== TRAP1, TNF receptor associated protein 1, Sus scrofa [A0A286ZLB1] ==

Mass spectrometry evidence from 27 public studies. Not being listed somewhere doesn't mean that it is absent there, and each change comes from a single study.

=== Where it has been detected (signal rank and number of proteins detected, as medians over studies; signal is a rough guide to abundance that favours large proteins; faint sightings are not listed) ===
- pancreatic ductal organoids [rank 91 of 8300 (1 study)]
- anterior pituitary cells [rank 130 of 6400 (1 study)]
- stomach pylorus [rank 120 of 3000 (1 study)]
- cecum [rank 130 of 3500 (1 study)]
- pancreas [rank 190 of 6500 (2 studies, 34 to 350)]
- duodenum [rank 150 of 3500 (1 study)]
- distal colon [rank 140 of 3200 (1 study)]
- jejunum [rank 160 of 3500 (1 study)]
- proximal colon [rank 160 of 3500 (1 study)]
- oocytes [rank 120 of 1700 (1 study)]
- cerebral cortex [rank 200 of 4600 (1 study)]
- IPEC-J2 cells (Sus scrofa with Salmonella enterica) [rank 170 of 2100 (1 study)]
- granulosa cells [rank 310 of 3700 (2 studies, 100 to 520)]
- ileum [rank 340 of 3300 (1 study)]
- lung [rank 400 of 4600 (1 study)]
- IPEC-J2 cells [rank 270 of 2000 (1 study)]
- caudate nucleus [rank 520 of 5100 (1 study)]
- fermented sausage (Sus scrofa with Lactococcus lactis) [rank 360 of 1900 (1 study)]
- left ventricle [rank 590 of 5000 (1 study)]
- right ventricle [rank 630 of 5000 (1 study)]
- kidney [rank 520 of 3300 (1 study)]
- pituitary gland [rank 760 of 6400 (1 study)]
- heart left ventricle [rank 680 of 3500 (1 study)]
- left atrium [rank 840 of 5200 (1 study)]
- right atrium [rank 840 of 5200 (1 study)]
- stomach fundus [rank 630 of 2400 (1 study)]
- liver [rank 870 of 3700 (2 studies, 540 to 1200)]
- endometrium [rank 1100 of 5100 (1 study)]
- peripheral blood mononuclear cells [rank 910 of 2800 (1 study)]
- jejunum (Sus scrofa domesticus with Porcine epidemic diarrhea virus) [rank 610 of 1300 (1 study)]
- heart [rank 860 of 2400 (1 study)]
- jejunum [rank 680 of 1300 (1 study)]
- longissimus dorsi muscle [rank 1400 of 5100 (1 study)]
- blood plasma [rank 650 of 1000 (1 study)]
- heart [rank 830 of 1400 (1 study)]
- lung [rank 2700 of 6100 (1 study)]

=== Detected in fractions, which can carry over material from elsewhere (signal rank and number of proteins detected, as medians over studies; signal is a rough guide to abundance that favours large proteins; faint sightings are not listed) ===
- liver, cytosol [rank 31 of 1300 (1 study)]
- kidney, cytosol [rank 170 of 1600 (1 study)]
- liver, microsomes [rank 400 of 1800 (1 study)]

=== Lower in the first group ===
- 6 months vs 0 months old, large-body Lijiang pigs [longissimus dorsi muscle of large-body Lijiang pigs]: 1.8× (n=3)
- 6 months vs 0 months old, small-body Lijiang pigs [longissimus dorsi muscle of small-body Lijiang pigs]: 1.8× (n=3)